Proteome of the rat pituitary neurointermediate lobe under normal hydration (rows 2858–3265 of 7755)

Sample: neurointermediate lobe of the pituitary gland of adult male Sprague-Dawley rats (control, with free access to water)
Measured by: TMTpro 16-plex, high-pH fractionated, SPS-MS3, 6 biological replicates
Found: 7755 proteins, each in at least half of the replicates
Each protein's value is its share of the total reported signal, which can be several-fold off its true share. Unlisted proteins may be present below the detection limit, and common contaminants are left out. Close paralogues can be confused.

| Rank | Symbol | Description | Share (ppm) |
| --- | --- | --- | --- |
| 2858 | Bpnt2 | Golgi-resident adenosine 3',5'-bisphosphate 3'-phosphatase | 99 |
| 2859 | Sptlc1 | Serine palmitoyltransferase 1 | 99 |
| 2860 | Dhx32 | DEAH-box helicase 32 (putative) | 99 |
| 2861 | Tmcc3 | Transmembrane and coiled-coil domain family 3 | 99 |
| 2862 | Parva | Alpha-parvin | 98 |
| 2863 | Arf6 | ADP-ribosylation factor 6 | 98 |
| 2864 | Ubqln4 | Ubiquilin 4 | 98 |
| 2865 | Pgap1 | GPI inositol-deacylase | 98 |
| 2866 | Pkp2 | Plakophilin-2 | 98 |
| 2867 | Trmt5 | tRNA (guanine(37)-N1)-methyltransferase | 98 |
| 2868 | Rab9a | Ras-related protein Rab-9A | 98 |
| 2869 | Pcdh7 | Protocadherin 7, isoform CRA_b | 98 |
| 2870 | Itm2b | Integral membrane protein 2B | 98 |
| 2871 | LOC685297 | BAI1-associated protein 3 | 98 |
| 2872 | Gatm | Glycine amidinotransferase | 98 |
| 2873 | Gnaq | Guanine nucleotide-binding protein G(q) subunit alpha | 98 |
| 2874 | Unc5c | Netrin receptor UNC5 | 98 |
| 2875 | Clcn6 | Chloride channel protein | 98 |
| 2876 | Atp6v1f | V-type proton ATPase subunit F | 98 |
| 2877 | Syt13 | Synaptotagmin-13 | 98 |
| 2878 | Azgp1 | Alpha-2-glycoprotein 1, zinc | 98 |
| 2879 | Ubxn1 | UBX domain-containing protein 1 | 98 |
| 2880 | Tecpr1 | Tectonin beta-propeller repeat-containing protein 1 | 98 |
| 2881 | Rap2c | Ras-related protein Rap-2 | 98 |
| 2882 | Ppp6r2 | Protein phosphatase 6, regulatory subunit 2 | 98 |
| 2883 | Rbbp6 | RB-binding protein 6, ubiquitin ligase | 98 |
| 2884 | Faf1 | FAS-associated factor 1 | 98 |
| 2885 | Serpina3m | Serine protease inhibitor A3M | 98 |
| 2886 | Mdn1 | Midasin | 98 |
| 2887 | Tmed8 | Transmembrane p24-trafficking protein family member 8 | 98 |
| 2888 | Gadd45gip1 | Large ribosomal subunit protein mL64 | 98 |
| 2889 | Scrn3 | Secernin 3 | 98 |
| 2890 | Insr | Tyrosine-protein kinase receptor | 98 |
| 2891 | Ttc39b | Tetratricopeptide repeat protein 39B | 98 |
| 2892 | Nmt2 | Glycylpeptide N-tetradecanoyltransferase | 97 |
| 2893 | Gramd4 | GRAM domain-containing 4 | 97 |
| 2894 | Npdc1 | Neural proliferation, differentiation and control, 1 | 97 |
| 2895 | Gstt1 | Glutathione S-transferase theta-1 | 97 |
| 2896 | Actr1b | ARP1 actin-related protein 1 homolog B (Yeast) | 97 |
| 2897 | Ttc1 | Tetratricopeptide repeat domain 1 | 97 |
| 2898 | Sh3glb1 | Endophilin-B1 | 97 |
| 2899 | Rngtt | mRNA-capping enzyme | 97 |
| 2900 | Apbb1 | Amyloid beta precursor protein binding family B member 1 | 97 |
| 2901 | Snx7 | RCG28719 | 97 |
| 2902 | Tubg1 | Tubulin gamma-1 chain | 97 |
| 2903 | LOC685909 | Histone H2A | 97 |
| 2904 | Pcdh1 | Protocadherin 1 | 97 |
| 2905 | Brd4 | Bromodomain-containing 4 | 97 |
| 2906 | Nrbp2 | Nuclear receptor-binding protein 2 | 97 |
| 2907 | Poldip2 | DNA polymerase delta-interacting protein 2 | 97 |
| 2908 | Nap1l5 | Nucleosome assembly protein 1-like 5 | 97 |
| 2909 | Clip3 | CAP-Gly domain-containing linker protein 3 | 97 |
| 2910 | Eps8 | Epidermal growth factor receptor kinase substrate 8 | 97 |
| 2911 | Tamm41 | Phosphatidate cytidylyltransferase, mitochondrial | 97 |
| 2912 | Tmx2 | Thioredoxin-related transmembrane protein 2 | 97 |
| 2913 | Lzic | Protein LZIC | 97 |
| 2914 | LOC684441 | Peptidyl-prolyl cis-trans isomerase | 97 |
| 2915 | Nop58 | Nucleolar protein 58 | 97 |
| 2916 | Spats2l | SPATS2-like protein | 96 |
| 2917 | Ubxn4 | UBX domain-containing protein 4 | 96 |
| 2918 | Ndufaf1 | Complex I intermediate-associated protein 30, mitochondrial | 96 |
| 2919 | Rusf1 | RUS family member 1 | 96 |
| 2920 | Usp39 | Ubiquitin specific protease 39 (Predicted), isoform CRA_b | 96 |
| 2921 | Acadsb | Short/branched chain specific acyl-CoA dehydrogenase, mitochondrial | 96 |
| 2922 | Mrpl40 | Large ribosomal subunit protein mL40 | 96 |
| 2923 | Glt8d1 | Glycosyltransferase 8 domain-containing protein 1 | 96 |
| 2924 | St8sia3 | ST8 alpha-N-acetyl-neuraminide alpha-2,8-sialyltransferase 3 | 96 |
| 2925 | Ppp6r1 | Protein phosphatase 6, regulatory subunit 1 | 96 |
| 2926 | Vps29 | Vacuolar protein sorting-associated protein 29 | 96 |
| 2927 | C8a | Complement C8 alpha chain | 96 |
| 2928 | Rpl31 | Large ribosomal subunit protein eL31 | 96 |
| 2929 | Eif2ak4 | eIF-2-alpha kinase GCN2 | 96 |
| 2930 | Sorbs3 | Sorbin and SH3 domain containing 3, isoform CRA_b | 96 |
| 2931 | Depdc5 | DEP domain containing 5 (Predicted) | 96 |
| 2932 | Fbxo22 | F-box protein 22 | 96 |
| 2933 | Anapc2 | Anaphase-promoting complex subunit 2 | 96 |
| 2934 | Zmynd8 | Zinc finger, MYND-type-containing 8 | 96 |
| 2935 | Vps33a | Vacuolar protein sorting 33 homolog A (S. cerevisiae) | 96 |
| 2936 | ND5 | NADH-ubiquinone oxidoreductase chain 5 | 96 |
| 2937 | Znfx1 | Zinc finger, NFX1-type-containing 1 | 96 |
| 2938 | Ccz1 | CCZ1 homolog B, vacuolar protein-trafficking and biogenesis-associated | 96 |
| 2939 | Pex19 | Peroxin-19 | 96 |
| 2940 | Rbck1 | RanBP-type and C3HC4-type zinc finger-containing protein 1 | 96 |
| 2941 | Syt9 | Synaptotagmin-9 | 96 |
| 2942 | Pelp1 | Proline-, glutamic acid- and leucine-rich protein 1 | 96 |
| 2943 | Bcr | Breakpoint cluster region protein | 96 |
| 2944 | Ociad2 | OCIA domain-containing 2 | 95 |
| 2945 | Fam114a2 | Family with sequence similarity 114, member A2 | 95 |
| 2946 | Cnst | Consortin, connexin sorting protein | 95 |
| 2947 | Cstb | Cystatin-B | 95 |
| 2948 | Tial1 | Tia1 cytotoxic granule-associated RNA-binding protein-like 1 | 95 |
| 2949 | Inmt | Indolethylamine N-methyltransferase | 95 |
| 2950 | Mtx1 | Metaxin 1 | 95 |
| 2951 | Prpsap1 | Phosphoribosyl pyrophosphate synthetase-associated protein 1 | 95 |
| 2952 | As3mt | Arsenite methyltransferase | 95 |
| 2953 | Ptcd3 | Pentatricopeptide repeat domain 3 | 95 |
| 2954 | Rabl3 | RAB, member of RAS oncogene family-like 3 | 95 |
| 2955 | Ndufa2 | NADH dehydrogenase [ubiquinone] 1 alpha subcomplex subunit 2 | 95 |
| 2956 | Cog1 | Conserved oligomeric Golgi complex subunit 1 | 95 |
| 2957 | Csnk1d | Casein kinase I isoform delta | 95 |
| 2958 | Lrrc4b | Leucine-rich repeat-containing protein 4B | 95 |
| 2959 | Gnb2 | Guanine nucleotide-binding protein G(I)/G(S)/G(T) subunit beta-2 | 95 |
| 2960 | Slc25a46 | Mitochondrial outer membrane protein SLC25A46 | 95 |
| 2961 | Lpin2 | Phosphatidate phosphatase | 95 |
| 2962 | Dusp3 | Dual specificity protein phosphatase | 94 |
| 2963 | Serpinf1 | Alpha-2 antiplasmin | 94 |
| 2964 | Meak7 | MTOR-associated protein, eak-7 homolog | 94 |
| 2965 | Fuca2 | Plasma alpha-L-fucosidase | 94 |
| 2966 | Zdhhc5 | Palmitoyltransferase ZDHHC5 | 94 |
| 2967 | Hmgcl | Hydroxymethylglutaryl-CoA lyase, mitochondrial | 94 |
| 2968 | Aqr | RNA helicase aquarius | 94 |
| 2969 | Fxn | Frataxin, mitochondrial | 94 |
| 2970 | Mlycd | Malonyl-CoA decarboxylase, mitochondrial | 94 |
| 2971 | Recql | ATP-dependent DNA helicase Q1 | 94 |
| 2972 | Zswim8 | Zinc finger, SWIM-type-containing 8 | 94 |
| 2973 | Mcee | Methylmalonyl CoA epimerase | 94 |
| 2974 | Spr | Sepiapterin reductase | 94 |
| 2975 | Tmem130 | Transmembrane protein 130 | 94 |
| 2976 | Scly | Selenocysteine lyase | 94 |
| 2977 | Atg9a | Autophagy-related protein 9A | 94 |
| 2978 | Memo1 | Protein MEMO1 | 94 |
| 2979 | Vav2 | Vav guanine nucleotide exchange factor 2 | 94 |
| 2980 | Pkp3 | Plakophilin 3 | 94 |
| 2981 | Thnsl1 | Threonine synthase-like 1 | 94 |
| 2982 | Chmp7 | CHMP family, member 7 (Predicted), isoform CRA_a | 94 |
| 2983 | RGD1311575 | Capping protein-inhibiting regulator of actin dynamics | 94 |
| 2984 | Tatdn1 | TatD DNase domain-containing 1 | 94 |
| 2985 | Ppp2r5c | Serine/threonine-protein phosphatase 2A 56 kDa regulatory subunit | 94 |
| 2986 | Tm9sf2 | Transmembrane 9 superfamily member 2 | 94 |
| 2987 | S100b | Protein S100-B | 94 |
| 2988 | Phyhip | Phytanoyl-CoA hydroxylase-interacting protein | 94 |
| 2989 | Gsdmd | Gasdermin D | 94 |
| 2990 | Bles03 | UPF0696 protein C11orf68 homolog | 93 |
| 2991 | Raver1 | Ribonucleoprotein PTB-binding 1 | 93 |
| 2992 | Fam136a | Protein FAM136A | 93 |
| 2993 | Rars2 | Arginyl-tRNA synthetase | 93 |
| 2994 | Pycr3 | Pyrroline-5-carboxylate reductase 3 | 93 |
| 2995 | LOC684800 | Small ArfGAP 1 | 93 |
| 2996 | Zfyve1 | Zinc finger FYVE-type-containing 1 | 93 |
| 2997 | RGD1559442 | LOC691036 protein | 93 |
| 2998 | Krt7 | Keratin complex 2, basic, gene 7, isoform CRA_a | 93 |
| 2999 | Crebbp | Histone lysine acetyltransferase CREBBP | 93 |
| 3000 | Ptma | Prothymosin alpha | 93 |
| 3001 | Nt5dc3 | 5'-nucleotidase domain-containing 3 | 93 |
| 3002 | Atg4b | Cysteine protease ATG4B | 93 |
| 3003 | Usp46 | Ubiquitin carboxyl-terminal hydrolase 46 | 93 |
| 3004 | Serpinf2 | RCG33981, isoform CRA_a | 93 |
| 3005 | Acp1 | Low molecular weight cytosolic acid phosphatase | 93 |
| 3006 | Itih5 | ITI_HC_C domain-containing protein | 93 |
| 3007 | Sgpl1 | Sphingosine-1-phosphate lyase 1 | 92 |
| 3008 | Fkbp1a | Peptidyl-prolyl cis-trans isomerase FKBP1A | 92 |
| 3009 | Aif1 | Allograft inflammatory factor 1 | 92 |
| 3010 | Snx18 | Sorting nexin | 92 |
| 3011 | Aldh1a7 | Aldehyde dehydrogenase, cytosolic 1 | 92 |
| 3012 | Pbrm1 | Polybromo 1 | 92 |
| 3013 | Hmgn3 | High mobility group nucleosome-binding domain-containing protein 3 | 92 |
| 3014 | Arl1 | ADP-ribosylation factor-like protein 1 | 92 |
| 3015 | Sf3a2 | Splicing factor 3A subunit 2 | 92 |
| 3016 | Mff | Mitochondrial fission factor | 92 |
| 3017 | Hmox2 | Heme oxygenase 2 | 92 |
| 3018 | Timm10 | Mitochondrial import inner membrane translocase subunit Tim10 | 92 |
| 3019 | Lpl | Lipoprotein lipase | 92 |
| 3020 | Mrpl13 | Mitochondrial ribosomal protein L13 | 92 |
| 3021 | Ston2 | Stonin-2 | 92 |
| 3022 | Gorasp1 | Golgi reassembly-stacking protein 1 | 92 |
| 3023 | Itgam | Integrin alpha M | 92 |
| 3024 | Usp10 | Ubiquitin carboxyl-terminal hydrolase 10 | 92 |
| 3025 | Acad10 | RGD1310159 protein | 92 |
| 3026 | Prex2 | Phosphatidylinositol-3,4,5-trisphosphate-dependent Rac exchange factor 2 | 92 |
| 3027 | Mios | Meiosis regulator for oocyte development | 92 |
| 3028 | Raph1 | Ras association (RalGDS/AF-6) and pleckstrin homology domains 1 | 92 |
| 3029 | Cdv3 | Protein CDV3 homolog | 92 |
| 3030 | Nt5c3b | 7-methylguanosine phosphate-specific 5'-nucleotidase | 92 |
| 3031 | LOC100910855 | Mimecan | 92 |
| 3032 | P33monox | Putative monooxygenase p33MONOX | 92 |
| 3033 | Cpsf3 | Cleavage and polyadenylation specificity factor 3 | 92 |
| 3034 | Ythdf1 | YTH N(6)-methyladenosine RNA-binding protein 1 | 92 |
| 3035 | Sf1 | Splicing factor 1 | 92 |
| 3036 | Cnot10 | CCR4-NOT transcription complex subunit 10 | 92 |
| 3037 | Reps1 | RALBP1-associated Eps domain-containing 1 | 92 |
| 3038 | Sumf1 | Sulfatase modifying factor 1 (Predicted) | 91 |
| 3039 | Lsm14a | LSM14A mRNA-processing body assembly factor | 91 |
| 3040 | Rpl36 | 60S ribosomal protein L36 | 91 |
| 3041 | Czib | CXXC motif containing zinc binding protein | 91 |
| 3042 | Ndufb4 | Complex I-B15 | 91 |
| 3043 | Macrod1 | ADP-ribose glycohydrolase MACROD1 | 91 |
| 3044 | Gsta2 | Glutathione transferase | 91 |
| 3045 | Lss | Terpene cyclase/mutase family member | 91 |
| 3046 | Mrps7 | Small ribosomal subunit protein uS7m | 91 |
| 3047 | Cdk6 | Cyclin-dependent kinase 6 | 91 |
| 3048 | Atp11a | Phospholipid-transporting ATPase | 91 |
| 3049 | Paip1 | Poly(A)-binding protein-interacting protein 1 | 91 |
| 3050 | Gga2 | Golgi associated, gamma adaptin ear containing, ARF binding protein 2, isoform CRA_a | 91 |
| 3051 | RGD1309362 | Interferon-gamma-inducible GTPase Ifgga1 protein | 91 |
| 3052 | Washc1 | WASH complex subunit 1 | 91 |
| 3053 | Hsd17b11 | Estradiol 17-beta-dehydrogenase 11 | 91 |
| 3054 | Cav1 | Caveolin | 91 |
| 3055 | Plod2 | Procollagen-lysine,2-oxoglutarate 5-dioxygenase 2 | 91 |
| 3056 | Ppp2ca | Serine/threonine-protein phosphatase 2A catalytic subunit alpha isoform | 91 |
| 3057 | Dbr1 | Debranching RNA lariats 1 | 91 |
| 3058 | RGD1561328 | Cysteine and histidine-rich protein 1 | 91 |
| 3059 | Pcyt2 | Ethanolamine-phosphate cytidylyltransferase | 91 |
| 3060 | Uxs1 | UDP-glucuronic acid decarboxylase 1 | 91 |
| 3061 | LOC100912182 | Large subunit ribosomal protein L36a, isoform CRA_a | 91 |
| 3062 | Lamtor1 | Ragulator complex protein LAMTOR1 | 91 |
| 3063 | Galnt16 | Polypeptide N-acetylgalactosaminyltransferase | 91 |
| 3064 | Ostf1 | Osteoclast-stimulating factor 1 | 91 |
| 3065 | Coq5 | 2-methoxy-6-polyprenyl-1,4-benzoquinol methylase, mitochondrial | 91 |
| 3066 | Rps11 | Ribosomal protein S11 | 91 |
| 3067 | Ppp1r1a | Protein phosphatase 1 regulatory subunit 1A | 90 |
| 3068 | Lnp | Endoplasmic reticulum junction formation protein lunapark | 90 |
| 3069 | Naa25 | N-alpha-acetyltransferase 25, NatB auxiliary subunit | 90 |
| 3070 | Abhd4 | Abhydrolase domain containing 4 (Predicted) | 90 |
| 3071 | Zfp516 | Zinc finger protein 516 | 90 |
| 3072 | D2hgdh | D2hgdh protein | 90 |
| 3073 | Iqsec3 | IQ motif and SEC7 domain-containing protein 3 | 90 |
| 3074 | Pafah1b2 | Platelet-activating factor acetylhydrolase IB subunit alpha2 | 90 |
| 3075 | Ccdc141 | Coiled-coil domain-containing protein 141 | 90 |
| 3076 | Isoc2b | Isochorismatase domain containing 2b | 90 |
| 3077 | Klc3 | Kinesin light chain 3 | 90 |
| 3078 | Dsg2 | Desmoglein 2 | 90 |
| 3079 | Ptprj | Protein-tyrosine-phosphatase | 90 |
| 3080 | Chp1 | Calcineurin B homologous protein 1 | 90 |
| 3081 | Btbd8 | BTB/POZ domain-containing protein 8 | 90 |
| 3082 | Deptor | DEP domain-containing MTOR-interacting protein | 90 |
| 3083 | RGD1562402 | 60S ribosomal protein L27a | 90 |
| 3084 | Lgals3bp | Galectin-3-binding protein | 90 |
| 3085 | Ptprc | Receptor-type tyrosine-protein phosphatase C | 90 |
| 3086 | Des | Desmin | 90 |
| 3087 | Mrps9 | Mrps9 protein | 90 |
| 3088 | Lcmt1 | Leucine carboxyl methyltransferase 1 | 90 |
| 3089 | Ilvbl | 2-hydroxyacyl-CoA lyase 2 | 90 |
| 3090 | Mrpl19 | Mitochondrial ribosomal protein L19 | 90 |
| 3091 | Smarcd2 | SWI/SNF-related matrix-associated actin-dependent regulator of chromatin subfamily D member 2 | 90 |
| 3092 | Qprt | Nicotinate-nucleotide pyrophosphorylase [carboxylating] | 90 |
| 3093 | Micu1 | Calcium uptake protein 1, mitochondrial | 90 |
| 3094 | Rbks | Ribokinase | 90 |
| 3095 | Ocln | Occludin | 90 |
| 3096 | Abhd6 | Monoacylglycerol lipase ABHD6 | 90 |
| 3097 | Prpf4 | PRP4 pre-mRNA processing factor 4 homolog (Yeast) | 90 |
| 3098 | LOC100363005 | Paternally-expressed 3 | 89 |
| 3099 | Capn5 | Calpain-5 | 89 |
| 3100 | Mipep | Mitochondrial intermediate peptidase | 89 |
| 3101 | Ethe1 | ETHE1, persulfide dioxygenase | 89 |
| 3102 | Snrpn | Small nuclear ribonucleoprotein-associated protein N | 89 |
| 3103 | Naglu | N-acetyl-alpha-glucosaminidase | 89 |
| 3104 | Rbbp9 | Serine hydrolase RBBP9 | 89 |
| 3105 | Galc | Galactocerebrosidase | 89 |
| 3106 | Fpgt | Putative GDP-L-fucose pyrophosphorylase | 89 |
| 3107 | Cul9 | Cullin 9 | 89 |
| 3108 | Pon2 | Serum paraoxonase/arylesterase 2 | 89 |
| 3109 | Vps37a | Similar to DNA segment, Chr 8, ERATO Doi 531, expressed, isoform CRA_c | 89 |
| 3110 | LOC500956 | RCG31730, isoform CRA_a | 89 |
| 3111 | Dpp9 | Dipeptidyl peptidase 9 | 89 |
| 3112 | Itm2c | Integral membrane protein 2C | 89 |
| 3113 | Irgm | Interferon-gamma-inducible GTPase Ifggd3 protein | 89 |
| 3114 | Hnrnph3 | Heterogeneous nuclear ribonucleoprotein H3 (2H9) (Predicted), isoform CRA_c | 89 |
| 3115 | Tfcp2 | Tcfcp2 protein | 89 |
| 3116 | Dctn6 | Dynactin subunit 6 | 89 |
| 3117 | Rilpl1 | RILP-like protein 1 | 89 |
| 3118 | Naa16 | N(alpha)-acetyltransferase 16, NatA auxiliary subunit | 89 |
| 3119 | Mcts1 | Malignant T-cell-amplified sequence 1 | 89 |
| 3120 | Trim21 | Tripartite motif protein 21 (Predicted), isoform CRA_a | 89 |
| 3121 | Olfm1 | Noelin | 89 |
| 3122 | Cecr5 | Cat eye syndrome chromosome region, candidate 5 homolog (Human) (Predicted) | 89 |
| 3123 | Cgnl1 | Cingulin-like 1 | 89 |
| 3124 | Mospd2 | Motile sperm domain-containing 2 | 89 |
| 3125 | Eif4enif1 | Eukaryotic translation initiation factor 4E nuclear import factor 1 | 89 |
| 3126 | Ciapin1 | Anamorsin | 89 |
| 3127 | Rab11fip5 | RAB11 family-interacting protein 5 | 89 |
| 3128 | Adi1 | Acireductone dioxygenase | 89 |
| 3129 | Rab12 | Ras-related protein Rab-12 | 89 |
| 3130 | Arpc1b | Actin-related protein 2/3 complex subunit 1B | 88 |
| 3131 | Rab33b | RAB33B, member RAS oncogene family | 88 |
| 3132 | Pld3 | 5'-3' exonuclease PLD3 | 88 |
| 3133 | Mettl26 | Methyltransferase-like 26 | 88 |
| 3134 | Zmpste24 | CAAX prenyl protease | 88 |
| 3135 | Kank2 | KN motif and ankyrin repeat domain-containing protein 2 | 88 |
| 3136 | Ctss | Cathepsin S | 88 |
| 3137 | Arhgap17 | Rho GTPase-activating protein 17 | 88 |
| 3138 | Sugp2 | SURP and G patch domain-containing 2 | 88 |
| 3139 | Endod1 | Endonuclease domain containing 1 | 88 |
| 3140 | Esm1 | Endothelial cell-specific molecule 1 | 88 |
| 3141 | Adgrl1 | Adhesion G protein-coupled receptor L1 | 88 |
| 3142 | Ybx1 | Y-box-binding protein 1 | 88 |
| 3143 | Wdr54 | WD repeat domain 54 | 88 |
| 3144 | Urod | Uroporphyrinogen decarboxylase | 88 |
| 3145 | Drg1 | Developmentally-regulated GTP-binding protein 1 | 88 |
| 3146 | Cfap36 | Cilia- and flagella-associated protein 36 | 88 |
| 3147 | Pef1 | Peflin | 88 |
| 3148 | Pold3 | DNA polymerase delta subunit 3 | 88 |
| 3149 | Hmgb2 | High mobility group protein B2 | 88 |
| 3150 | Dhrs7b | Dehydrogenase/reductase SDR family member 7B | 88 |
| 3151 | Nlgn3 | Neuroligin-3 | 87 |
| 3152 | Mapk14 | Mitogen-activated protein kinase 14 | 87 |
| 3153 | Habp4 | Intracellular hyaluronan-binding protein 4 | 87 |
| 3154 | Srek1 | Splicing regulatory glutamine/lysine-rich protein 1 | 87 |
| 3155 | Necap2 | Adaptin ear-binding coat-associated protein 2 | 87 |
| 3156 | Lmo7 | LMO7b | 87 |
| 3157 | Aimp2 | Aminoacyl tRNA synthase complex-interacting multifunctional protein 2 | 87 |
| 3158 | Dpp7 | Dipeptidyl peptidase 2 | 87 |
| 3159 | Marc2 | Mitochondrial amidoxime reducing component 2 | 87 |
| 3160 | Rnf25 | Ring finger protein 25 | 87 |
| 3161 | Ak4 | Adenylate kinase 4, mitochondrial | 87 |
| 3162 | Map2k7 | Dual-specificity mitogen-activated protein kinase kinase 7 | 87 |
| 3163 | Vasp | Vasp protein | 87 |
| 3164 | LOC679739 | NADH dehydrogenase [ubiquinone] iron-sulfur protein 6, mitochondrial | 87 |
| 3165 | Pikfyve | 1-phosphatidylinositol-3-phosphate 5-kinase | 87 |
| 3166 | LOC683519 | Mitochondrial ribosomal protein S22 | 87 |
| 3167 | Aacs | Acetoacetyl-CoA synthetase | 87 |
| 3168 | Cxcl14 | C-X-C motif chemokine 14 | 87 |
| 3169 | Ctnnd2 | Catenin delta-2 | 87 |
| 3170 | Adamtsl2 | ADAMTS-like 2 | 87 |
| 3171 | Mblac2 | Metallo-beta-lactamase domain-containing 2 | 86 |
| 3172 | Rps27 | Small ribosomal subunit protein eS27 | 86 |
| 3173 | Lrrc40 | Leucine-rich repeat-containing 40 | 86 |
| 3174 | Arl8b | ADP-ribosylation factor-like protein 8B | 86 |
| 3175 | Sparc | SPARC | 86 |
| 3176 | Tprg1l | Tumor protein p63-regulated gene 1-like protein | 86 |
| 3177 | Pdcd10 | Programmed cell death protein 10 | 86 |
| 3178 | Orm1 | Alpha-1-acid glycoprotein | 86 |
| 3179 | LOC684828 | H1.3 linker histone, cluster member | 86 |
| 3180 | Rpl13 | Large ribosomal subunit protein eL13 | 86 |
| 3181 | Irf2bp1 | Interferon regulatory factor 2 binding protein 1 (Predicted) | 86 |
| 3182 | Armcx3 | Armadillo repeat-containing X-linked protein 3 | 86 |
| 3183 | Metap1 | Methionine aminopeptidase | 86 |
| 3184 | Dguok | Deoxyguanosine kinase | 86 |
| 3185 | Ccdc43 | Coiled-coil domain-containing protein 43 | 86 |
| 3186 | Psmb7 | Proteasome subunit beta type-7 | 86 |
| 3187 | LOC100912352 | DCN1-like protein | 86 |
| 3188 | Acat2 | Acetyl-CoA acetyltransferase, cytosolic | 86 |
| 3189 | Abhd14b | Putative protein-lysine deacylase ABHD14B | 86 |
| 3190 | Nup50 | Nuclear pore complex protein Nup50 | 86 |
| 3191 | LOC606294 | KIF-binding protein | 86 |
| 3192 | Plcl2 | Phosphoinositide phospholipase C | 86 |
| 3193 | Cul7 | Cullin-7 | 86 |
| 3194 | Lsm14b | LSM family member 14B | 86 |
| 3195 | Pigt | Phosphatidylinositol glycan anchor biosynthesis, class T | 85 |
| 3196 | Eif4e2 | Eukaryotic translation initiation factor 4E family member 2 | 85 |
| 3197 | Ndufs4 | NADH dehydrogenase [ubiquinone] iron-sulfur protein 4, mitochondrial | 85 |
| 3198 | Hip1 | Huntingtin interacting protein 1, isoform CRA_a | 85 |
| 3199 | Lrrc57 | Leucine-rich repeat-containing protein 57 | 85 |
| 3200 | Pycr2 | Pyrroline-5-carboxylate reductase 2 | 85 |
| 3201 | Snx13 | Sorting nexin 13 | 85 |
| 3202 | Rad23a | UV excision repair protein RAD23 | 85 |
| 3203 | Svip | Small VCP/p97-interacting protein | 85 |
| 3204 | Acbd6 | Acyl-CoA-binding domain-containing protein 6 | 85 |
| 3205 | Ece2 | Endothelin-converting enzyme 2 | 85 |
| 3206 | Commd5 | COMM domain-containing protein 5 | 85 |
| 3207 | Papss1 | 3'-phosphoadenosine-5'-phosphosulfate synthase | 85 |
| 3208 | Rassf2 | Ras association (RalGDS/AF-6) domain family 2 | 85 |
| 3209 | Mrpl27 | Mitochondrial ribosomal protein L27 | 85 |
| 3210 | Elavl1 | ELAV-like protein 1 | 85 |
| 3211 | Bcas3 | Bcas3 protein | 85 |
| 3212 | Crtap | Cartilage-associated protein-like 1 | 85 |
| 3213 | Clpp | ATP-dependent Clp protease proteolytic subunit | 85 |
| 3214 | Dock5 | Dedicator of cytokinesis 5 | 85 |
| 3215 | Larp7 | La-related protein 7 | 85 |
| 3216 | Trmu | Mitochondrial tRNA-specific 2-thiouridylase 1 | 85 |
| 3217 | Cwf19l1 | CWF19-like 1, cell cycle control (S. pombe) (Predicted) | 85 |
| 3218 | Ipo11 | Importin 11 | 85 |
| 3219 | Fen1 | Flap endonuclease 1 | 85 |
| 3220 | Sidt1 | SID1 transmembrane family member 1 | 85 |
| 3221 | Papola | Poly(A) polymerase | 85 |
| 3222 | Gnb5 | Guanine nucleotide-binding protein subunit beta-5 | 84 |
| 3223 | Prkci | Protein kinase C iota type | 84 |
| 3224 | Tgfbrap1 | Transforming growth factor, beta receptor-associated protein 1 | 84 |
| 3225 | Rps8 | Small ribosomal subunit protein eS8 | 84 |
| 3226 | Acad11 | Acyl-CoA dehydrogenase family member 11 | 84 |
| 3227 | LOC100294508 | Dyslexia susceptibility 2-like | 84 |
| 3228 | Mtap | S-methyl-5'-thioadenosine phosphorylase | 84 |
| 3229 | Rasal2 | RAS protein activator-like 2 | 84 |
| 3230 | Fmo1 | Flavin-containing monooxygenase 1 | 84 |
| 3231 | Npr2 | Atrial natriuretic peptide receptor 2 | 84 |
| 3232 | Kcnab2 | Voltage-gated potassium channel subunit beta-2 | 84 |
| 3233 | Pcid2 | RGD1307041 protein | 84 |
| 3234 | Eipr1 | EARP and GARP complex-interacting protein 1 | 84 |
| 3235 | Ppp1r12c | Protein phosphatase 1 regulatory subunit | 84 |
| 3236 | Xylb | Xylulose kinase | 84 |
| 3237 | Crbn | Protein cereblon | 84 |
| 3238 | Dip2c | Disco-interacting protein 2 homolog C | 84 |
| 3239 | Cpeb3 | Cytoplasmic polyadenylation element-binding protein 3 | 84 |
| 3240 | Gcsh | Glycine cleavage system H protein, mitochondrial | 84 |
| 3241 | Mdp1 | Magnesium-dependent phosphatase 1 | 84 |
| 3242 | Irf2bpl | Probable E3 ubiquitin-protein ligase IRF2BPL | 84 |
| 3243 | Psme3 | Proteaseome (Prosome, macropain) 28 subunit, 3 | 84 |
| 3244 | Crtc1 | CREB-regulated transcription coactivator 1 | 84 |
| 3245 | Pcdha4 | Cadherin-related neuronal receptor 13 | 84 |
| 3246 | Mad1l1 | Mitotic arrest deficient 1-like 1 | 84 |
| 3247 | Btf3l4 | Transcription factor BTF3 | 84 |
| 3248 | Ppat | Amidophosphoribosyltransferase | 83 |
| 3249 | RGD1311756 | D-glutamate cyclase | 83 |
| 3250 | Bsg | Basigin | 83 |
| 3251 | LOC100910753 | Deoxynucleotidyltransferase, terminal,-interacting protein 2 | 83 |
| 3252 | Rhob | Rho-related GTP-binding protein RhoB | 83 |
| 3253 | Mrps5 | Mitochondrial ribosomal protein S5 | 83 |
| 3254 | Bzw2 | eIF5-mimic protein 1 | 83 |
| 3255 | Gtpbp4 | Nucleolar GTP-binding protein 1 | 83 |
| 3256 | Nit1 | Deaminated glutathione amidase | 83 |
| 3257 | Ddx18 | RNA helicase | 83 |
| 3258 | Hepacam | Hepatic and glial cell adhesion molecule | 83 |
| 3259 | Mat2b | Methionine adenosyltransferase 2 subunit beta | 83 |
| 3260 | Ccdc124 | Coiled-coil domain-containing 124 | 83 |
| 3261 | Ppox | Protoporphyrinogen oxidase | 83 |
| 3262 | Enpp1 | Ectonucleotide pyrophosphatase/phosphodiesterase family member 1 | 83 |
| 3263 | LOC685707 | Neuron navigator 1 | 83 |
| 3264 | Hm13 | Histocompatibility 13 (Predicted), isoform CRA_d | 83 |
| 3265 | LOC687679 | Small nuclear ribonucleoprotein G | 83 |